A0A5F8AUP2, Ig-like domain-containing protein in Macaca mulatta

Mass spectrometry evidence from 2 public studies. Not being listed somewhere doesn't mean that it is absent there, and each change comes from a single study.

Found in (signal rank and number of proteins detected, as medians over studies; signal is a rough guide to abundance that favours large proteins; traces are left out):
seminal plasma  no. 740 of 1600 (1 study)

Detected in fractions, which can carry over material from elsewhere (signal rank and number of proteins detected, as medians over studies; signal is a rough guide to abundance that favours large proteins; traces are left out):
amniotic fluid, depleted of abundant proteins  no. 360 of 1300 (1 study)

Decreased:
gestation day 110 vs day 85, in albumin-depleted amniotic fluid from pregnant rhesus macaques: 1.5× (n=7)